## LOC107051263 – Uncharacterized protein, Gallus gallus

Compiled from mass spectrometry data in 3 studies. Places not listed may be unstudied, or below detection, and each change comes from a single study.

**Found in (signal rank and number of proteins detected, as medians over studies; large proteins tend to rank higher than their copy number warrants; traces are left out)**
- brain  no. 1300 of 6300 (1 study)
- midbrain  no. 1900 of 5800 (1 study)
- chondrogenic micromass culture  no. 2700 of 5900 (1 study)

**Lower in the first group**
- day 6 vs day 1 of chondrogenic culture, in chondrogenic micromass cultures from chicken embryonic limb bud chondroprogenitor cells: 4.7× (n=3)